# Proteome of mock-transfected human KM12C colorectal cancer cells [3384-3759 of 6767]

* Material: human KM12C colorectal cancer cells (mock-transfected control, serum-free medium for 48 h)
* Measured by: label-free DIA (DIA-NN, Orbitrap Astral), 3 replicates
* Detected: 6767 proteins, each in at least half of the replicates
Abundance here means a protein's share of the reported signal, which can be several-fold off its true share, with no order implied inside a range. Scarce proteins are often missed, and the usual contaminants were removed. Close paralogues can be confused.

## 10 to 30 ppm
gene	description
AARSD1	Alanyl-tRNA editing protein Aarsd1
ABCC1	Multidrug resistance-associated protein 1
ABLIM1	Actin-binding LIM protein 1
ACSF2	Medium-chain acyl-CoA ligase ACSF2, mitochondrial
ACSM3	Acyl-coenzyme A synthetase ACSM3, mitochondrial
ACTR1B	Beta-centractin
ADAP1	Arf-GAP with dual PH domain-containing protein 1
AFG1L	AFG1-like ATPase
AKAP8L	A-kinase anchor protein 8-like
ALKBH5	RNA demethylase ALKBH5
ALMS1	Centrosome-associated protein ALMS1
ANKRD17	Ankyrin repeat domain-containing protein 17
ANXA6	Annexin A6
APTX	Aprataxin
ARAP1	Arf-GAP with Rho-GAP domain, ANK repeat and PH domain-containing protein 1
ARHGEF12	Rho guanine nucleotide exchange factor 12
ARID1B	AT-rich interactive domain-containing protein 1B
ARID2	AT-rich interactive domain-containing protein 2
ARID3B	AT-rich interactive domain-containing protein 3B
ARL2BP	ADP-ribosylation factor-like protein 2-binding protein
ATAD1	Outer mitochondrial transmembrane helix translocase
ATG4B	Cysteine protease ATG4B
ATP2C1	Calcium-transporting ATPase type 2C member 1
ATP9A	Probable phospholipid-transporting ATPase IIA
ATPAF2	ATP synthase mitochondrial F1 complex assembly factor 2
ATXN3	Ataxin-3
AUP1	Lipid droplet-regulating VLDL assembly factor AUP1
B3GNT3	N-acetyllactosaminide beta-1,3-N-acetylglucosaminyltransferase 3
BAG6	Large proline-rich protein BAG6
BBX	HMG box transcription factor BBX
BCAR1	Breast cancer anti-estrogen resistance protein 1
BCKDHB	2-oxoisovalerate dehydrogenase subunit beta, mitochondrial
BICD2	Protein bicaudal D homolog 2
BID	BH3-interacting domain death agonist
BLOC1S3	Biogenesis of lysosome-related organelles complex 1 subunit 3
BOLA3	BolA-like protein 3
C17orf75	Protein Njmu-R1
C2CD5	C2 domain-containing protein 5
CAMSAP3	Calmodulin-regulated spectrin-associated protein 3
CARNMT1	Carnosine N-methyltransferase
CBX8	Chromobox protein homolog 8
CDC42BPG	Serine/threonine-protein kinase MRCK gamma
CDK7	Cyclin-dependent kinase 7
CDR2	Cerebellar degeneration-related protein 2
CENPH	Centromere protein H
CENPU	Centromere protein U
CLASP2	CLIP-associating protein 2
CLCC1	Chloride channel CLIC-like protein 1
CLN5	Bis(monoacylglycero)phosphate synthase CLN5
CLU	Clusterin
CNNM4	Metal transporter CNNM4
COA1	Cytochrome c oxidase assembly factor 1 homolog
COL17A1	Collagen alpha-1(XVII) chain
CORO2A	Coronin-2A
CRACD	Capping protein-inhibiting regulator of actin dynamics
CRYZL1	Quinone oxidoreductase-like protein 1
CSNK1D	Casein kinase I isoform delta
CTPS2	CTP synthase 2
CTTNBP2NL	CTTNBP2 N-terminal-like protein
CTU1	Cytoplasmic tRNA 2-thiolation protein 1
CUSTOS	Protein CUSTOS
CUTC	Copper homeostasis protein cutC homolog
CZIB	CXXC motif containing zinc binding protein
DAPK3	Death-associated protein kinase 3
DCAKD	Dephospho-CoA kinase domain-containing protein
DDA1	DET1- and DDB1-associated protein 1
DHRS11	Dehydrogenase/reductase SDR family member 11
DHX29	ATP-dependent RNA helicase DHX29
DHX33	ATP-dependent RNA helicase DHX33
DHX8	ATP-dependent RNA helicase DHX8
DMAC2L	ATP synthase subunit s, mitochondrial
DMAP1	DNA methyltransferase 1-associated protein 1
DNAJC1	DnaJ homolog subfamily C member 1
DNAJC13	DnaJ homolog subfamily C member 13
DPAGT1	UDP-N-acetylglucosamine--dolichyl-phosphate N-acetylglucosaminephosphotransferase
DPH6	Diphthine--ammonia ligase
DSC2	Desmocollin-2
DTX3L	E3 ubiquitin-protein ligase DTX3L
DVL2	Segment polarity protein dishevelled homolog DVL-2
ECD	Protein ecdysoneless homolog
EDEM3	ER degradation-enhancing alpha-mannosidase-like protein 3
EIF2B2	Translation initiation factor eIF2B subunit beta
EMC10	ER membrane protein complex subunit 10
ENDOD1	Endonuclease domain-containing 1 protein
EPHB4	Ephrin type-B receptor 4
EPHX2	Bifunctional epoxide hydrolase 2
EPN1	Epsin-1
EPS15L1	Epidermal growth factor receptor substrate 15-like 1
ERAL1	GTPase Era, mitochondrial
ERCC2	General transcription and DNA repair factor IIH helicase subunit XPD
ERCC5	DNA excision repair protein ERCC-5
ERGIC2	Endoplasmic reticulum-Golgi intermediate compartment protein 2
ESF1	ESF1 homolog
EVPL	Envoplakin
EWSR1	RNA-binding protein EWS
EXOC4	Exocyst complex component 4
EXOC6	Exocyst complex component 6
EXOC6B	Exocyst complex component 6B
EXOSC3	Exosome complex component RRP40
FAM114A2	Protein FAM114A2
FAM171A1	Protein FAM171A1
FAM20B	Glycosaminoglycan xylosylkinase
FASTKD5	FAST kinase domain-containing protein 5, mitochondrial
FBLIM1	Filamin-binding LIM protein 1
FCSK	L-fucose kinase
FTO	Alpha-ketoglutarate-dependent dioxygenase FTO
FYCO1	FYVE and coiled-coil domain-containing protein 1
GADD45GIP1	Large ribosomal subunit protein mL64
GALT	Galactose-1-phosphate uridylyltransferase
GATAD2A	Transcriptional repressor p66-alpha
GATD1	Glutamine amidotransferase-like class 1 domain-containing protein 1
GCDH	Glutaryl-CoA dehydrogenase, mitochondrial
GCNT3	Beta-1,3-galactosyl-O-glycosyl-glycoprotein beta-1,6-N-acetylglucosaminyltransferase 3
GDA	Guanine deaminase
GET4	Golgi to ER traffic protein 4 homolog
GLMN	Glomulin
GMEB2	Glucocorticoid modulatory element-binding protein 2
GPS2	G protein pathway suppressor 2
GPX8	Probable glutathione peroxidase 8
GSK3A	Glycogen synthase kinase-3 alpha
GTPBP10	GTP-binding protein 10
HAUS5	HAUS augmin-like complex subunit 5
HECTD3	E3 ubiquitin-protein ligase HECTD3
HERC2	E3 ubiquitin-protein ligase HERC2
HERC4	Probable E3 ubiquitin-protein ligase HERC4
HINT2	Adenosine 5'-monophosphoramidase HINT2
HNF4A	Hepatocyte nuclear factor 4-alpha
HRAS	GTPase HRas
HSD17B8	(3R)-3-hydroxyacyl-CoA dehydrogenase
HSDL1	Inactive hydroxysteroid dehydrogenase-like protein 1
HTRA2	Serine protease HTRA2, mitochondrial
IAH1	Isoamyl acetate-hydrolyzing esterase 1 homolog
IFRD2	Interferon-related developmental regulator 2
IGFBP3	Insulin-like growth factor-binding protein 3
IKBKG	NF-kappa-B essential modulator
IMPACT	Protein IMPACT
INTS4	Integrator complex subunit 4
ISCA1	Iron-sulfur cluster assembly 1 homolog, mitochondrial
ISOC2	Isochorismatase domain-containing protein 2
ITPA	Inosine triphosphate pyrophosphatase
ITPRID2	Protein ITPRID2
KDM3B	Lysine-specific demethylase 3B
KIF1B	Kinesin-like protein KIF1B
KIF1C	Kinesin-like protein KIF1C
KIF20B	Kinesin-like protein KIF20B
KIF21A	Kinesin-like protein KIF21A
KIF23	Kinesin-like protein KIF23
KRI1	Protein KRI1 homolog
KRT20	Keratin, type I cytoskeletal 20
KTI12	Protein KTI12 homolog
LAMA3	Laminin subunit alpha-3
LANCL2	LanC-like protein 2
LEO1	RNA polymerase-associated protein LEO1
LPCAT4	Lysophospholipid acyltransferase LPCAT4
LRRFIP2	Leucine-rich repeat flightless-interacting protein 2
LSM12	Protein LSM12
LTV1	Protein LTV1 homolog
LYPLAL1	Lysophospholipase-like protein 1
MAGED2	Melanoma-associated antigen D2
MAK16	Protein MAK16 homolog
MAN2B1	Lysosomal alpha-mannosidase
MAPKAPK5	MAP kinase-activated protein kinase 5
MAVS	Mitochondrial antiviral-signaling protein
MCM10	Protein MCM10 homolog
MDN1	Midasin
MED1	Mediator of RNA polymerase II transcription subunit 1
MED14	Mediator of RNA polymerase II transcription subunit 14
MED16	Mediator of RNA polymerase II transcription subunit 16
MED17	Mediator of RNA polymerase II transcription subunit 17
MED24	Mediator of RNA polymerase II transcription subunit 24
MEN1	Menin
METTL2B/METTL2A	tRNA N(3)-cytidine methyltransferase METTL2B
MIA2	Melanoma inhibitory activity protein 2
MICAL3	[F-actin]-monooxygenase MICAL3
MINK1	Misshapen-like kinase 1
MINPP1	Multiple inositol polyphosphate phosphatase 1
MMS19	MMS19 nucleotide excision repair protein homolog
MPC2	Mitochondrial pyruvate carrier 2
MRE11	Double-strand break repair protein MRE11
MRPL40	Large ribosomal subunit protein mL40
MRPL42	Large ribosomal subunit protein mL42
MRPS25	Small ribosomal subunit protein mS25
MTA1	Metastasis-associated protein MTA1
MTARC2	Mitochondrial amidoxime reducing component 2
MTIF3	Translation initiation factor IF-3, mitochondrial
MTMR1	Phosphatidylinositol-3-phosphate phosphatase MTMR1
MTUS1	Microtubule-associated tumor suppressor 1
NAPG	Gamma-soluble NSF attachment protein
NAXE	NAD(P)H-hydrate epimerase
NBAS	NBAS subunit of NRZ tethering complex
NCAPD2	Condensin complex subunit 1
NCAPH	Condensin complex subunit 2
NCKAP5	Nck-associated protein 5
NDRG2	Protein NDRG2
NDUFB8	NADH dehydrogenase [ubiquinone] 1 beta subcomplex subunit 8, mitochondrial
NDUFS4	NADH dehydrogenase [ubiquinone] iron-sulfur protein 4, mitochondrial
NEBL	Nebulette
NECAP1	Adaptin ear-binding coat-associated protein 1
NELFA	Negative elongation factor A
NGDN	Neuroguidin
NOL12	Nucleolar protein 12
NOL6	Nucleolar protein 6
NOP9	Nucleolar protein 9
NT5DC3	5'-nucleotidase domain-containing protein 3
NUMBL	Numb-like protein
NUP153	Nuclear pore complex protein Nup153
NUP188	Nucleoporin NUP188
OBSCN	Obscurin
OS9	Protein OS-9
OTUD6B	Deubiquitinase OTUD6B
P3H1	Prolyl 3-hydroxylase 1
PALS2	Protein PALS2
PARG	Poly(ADP-ribose) glycohydrolase
PARP14	Protein mono-ADP-ribosyltransferase PARP14
PCLAF	PCNA-associated factor
PDLIM7	PDZ and LIM domain protein 7
PEF1	Peflin
PEX3	Peroxisomal biogenesis factor 3
PGM2L1	Glucose 1,6-bisphosphate synthase
PHC2	Polyhomeotic-like protein 2
PIK3AP1	Phosphoinositide 3-kinase adapter protein 1
PIP4K2B	Phosphatidylinositol 5-phosphate 4-kinase type-2 beta
PKN1	Serine/threonine-protein kinase N1
PLD2	Phospholipase D2
PNKD	Probable thioesterase PNKD
POGK	Pogo transposable element with KRAB domain
POLA1	DNA polymerase alpha catalytic subunit
POLR2G	DNA-directed RNA polymerase II subunit RPB7
POLR3A	DNA-directed RNA polymerase III subunit RPC1
POLR3E	DNA-directed RNA polymerase III subunit RPC5
POLR3H	DNA-directed RNA polymerase III subunit RPC8
PON2	Serum paraoxonase/arylesterase 2
PPAN	Suppressor of SWI4 1 homolog
PPOX	Protoporphyrinogen oxidase
PPP1R9B	Neurabin-2
PPP4R3B	Serine/threonine-protein phosphatase 4 regulatory subunit 3B
PPP6R1	Serine/threonine-protein phosphatase 6 regulatory subunit 1
PRIM1	DNA primase small subunit
PRKD3	Serine/threonine-protein kinase D3
PRMT3	Protein arginine N-methyltransferase 3
PRRC2A	Protein PRRC2A
PTMS	Parathymosin
PTPN12	Tyrosine-protein phosphatase non-receptor type 12
PTPN2	Tyrosine-protein phosphatase non-receptor type 2
PTRH2	Peptidyl-tRNA hydrolase 2, mitochondrial
PXN	Paxillin
RAB24	Ras-related protein Rab-24
RAB29	Ras-related protein Rab-7L1
RAB4A	Ras-related protein Rab-4A
RALGAPA2	Ral GTPase-activating protein subunit alpha-2
RBIS	Ribosomal biogenesis factor
RBM12B	RNA-binding protein 12B
RBM5	RNA-binding protein 5
RBM6	RNA-binding protein 6
RBPJ	Recombining binding protein suppressor of hairless
REPIN1	DNA-binding protein REPIN1
REXO4	RNA exonuclease 4
RICTOR	Rapamycin-insensitive companion of mTOR
RILPL1	RILP-like protein 1
RIPOR1	Rho family-interacting cell polarization regulator 1
RMND1	Required for meiotic nuclear division protein 1 homolog
RNASEH2A	Ribonuclease H2 subunit A
RNF114	E3 ubiquitin-protein ligase RNF114
RPAP3	RNA polymerase II-associated protein 3
RPL7L1	Ribosomal protein uL30-like
RPS6KA4	Ribosomal protein S6 kinase alpha-4
RPS6KB2	Ribosomal protein S6 kinase beta-2
RRAGC	Ras-related GTP-binding protein C
SAAL1	Protein SAAL1
SCAMP1	Secretory carrier-associated membrane protein 1
SCRN3	Secernin-3
SDHAF3	Succinate dehydrogenase assembly factor 3, mitochondrial
SDSL	Serine dehydratase-like
SEPSECS	O-phosphoseryl-tRNA(Sec) selenium transferase
SERINC3	Serine incorporator 3
SFSWAP	Splicing factor, suppressor of white-apricot homolog
SGPL1	Sphingosine-1-phosphate lyase 1
SLC30A7	Zinc transporter 7
SLC38A1	Sodium-coupled neutral amino acid symporter 1
SLC4A1AP	Kanadaptin
SLC9A1	Sodium/hydrogen exchanger 1
SMCHD1	Structural maintenance of chromosomes flexible hinge domain-containing protein 1
SNAPIN	SNARE-associated protein Snapin
SNUPN	Snurportin-1
SOS1	Son of sevenless homolog 1
SPG21	Maspardin
SRPK2	SRSF protein kinase 2
STAT3	Signal transducer and activator of transcription 3
STAT6	Signal transducer and activator of transcription 6
STEAP3	Metalloreductase STEAP3
STK38	Serine/threonine-protein kinase 38
STK38L	Serine/threonine-protein kinase 38-like
STRN	Striatin
STRN4	Striatin-4
SUMF1	Formylglycine-generating enzyme
SURF1	Surfeit locus protein 1
SURF2	Surfeit locus protein 2
SYAP1	Synapse-associated protein 1
SYVN1	E3 ubiquitin-protein ligase synoviolin
SZRD1	SUZ RNA-binding domain-containing
TAF12	Transcription initiation factor TFIID subunit 12
TAF1A	TATA box-binding protein-associated factor RNA polymerase I subunit A
TAF9	Transcription initiation factor TFIID subunit 9
TASOR	Protein TASOR
TAX1BP1	Tax1-binding protein 1
TBC1D1	TBC1 domain family member 1
TBC1D5	TBC1 domain family member 5
TBCE	Tubulin-specific chaperone E
TBK1	Serine/threonine-protein kinase TBK1
TDRD7	Tudor domain-containing protein 7
TENT4B	Terminal nucleotidyltransferase 4B
TERF1	Telomeric repeat-binding factor 1
TFIP11	Tuftelin-interacting protein 11
THEM4	Acyl-coenzyme A thioesterase THEM4
THOC6	THO complex subunit 6
TIMM29	Mitochondrial import inner membrane translocase subunit Tim29
TIMMDC1	Complex I assembly factor TIMMDC1, mitochondrial
TIMP1	Metalloproteinase inhibitor 1
TMEM181	Transmembrane protein 181
TMEM205	Transmembrane protein 205
TMEM222	Transmembrane protein 222
TMEM223	Transmembrane protein 223
TOE1	Target of EGR1 protein 1
TOM1	Target of Myb1 membrane trafficking protein
TP53	Cellular tumor antigen p53
TPRG1L	Tumor protein p63-regulated gene 1-like protein
TRABD	TraB domain-containing protein
TRAPPC12	Trafficking protein particle complex subunit 12
TRIM15	E3 ubiquitin-protein ligase TRIM15
TRIOBP	TRIO and F-actin-binding protein
TRIP12	E3 ubiquitin-protein ligase TRIP12
TRMT6	tRNA (adenine(58)-N(1))-methyltransferase non-catalytic subunit TRM6
TRRAP	Transformation/transcription domain-associated protein
TTC5	Tetratricopeptide repeat protein 5
UBE2R2	Ubiquitin-conjugating enzyme E2 R2
UBE4B	Ubiquitin conjugation factor E4 B
UBP1	Upstream-binding protein 1
UBR2	E3 ubiquitin-protein ligase UBR2
UBR5	E3 ubiquitin-protein ligase UBR5
UBR7	Putative E3 ubiquitin-protein ligase UBR7
UGGT2	UDP-glucose:glycoprotein glucosyltransferase 2
UGT1A6	UDP-glucuronosyltransferase 1A6
ULBP2	UL16-binding protein 2
UNC93B1	Protein unc-93 homolog B1
UQCRH	Cytochrome b-c1 complex subunit 6, mitochondrial
URB2	Unhealthy ribosome biogenesis protein 2 homolog
UROD	Uroporphyrinogen decarboxylase
USP19	Ubiquitin carboxyl-terminal hydrolase 19
USP48	Ubiquitin carboxyl-terminal hydrolase 48
VILL	Villin-like protein
VPS18	Vacuolar protein sorting-associated protein 18 homolog
VPS51	Vacuolar protein sorting-associated protein 51 homolog
VSNL1	Visinin-like protein 1
WAPL	Wings apart-like protein homolog
WBP2	WW domain-binding protein 2
WDR33	pre-mRNA 3' end processing protein WDR33
WDR36	WD repeat-containing protein 36
WDR41	WD repeat-containing protein 41
WDR5	WD repeat-containing protein 5
WDR73	Integrator complex assembly factor WDR73
WDR74	WD repeat-containing protein 74
WDR81	WD repeat-containing protein 81
WIPI2	WD repeat domain phosphoinositide-interacting protein 2
WWP2	NEDD4-like E3 ubiquitin-protein ligase WWP2
XAB2	Pre-mRNA-splicing factor SYF1
XIAP	E3 ubiquitin-protein ligase XIAP
XPC	DNA repair protein complementing XP-C cells
YBEY	Endoribonuclease YbeY
YIF1B	Protein YIF1B
YTHDC2	3'-5' RNA helicase YTHDC2
ZBTB8OS	Protein archease
ZC3H13	Zinc finger CCCH domain-containing protein 13
ZDHHC20	Palmitoyltransferase ZDHHC20
ZFAND6	AN1-type zinc finger protein 6
ZFYVE19	Abscission/NoCut checkpoint regulator
ZNHIT6	Box C/D snoRNA protein 1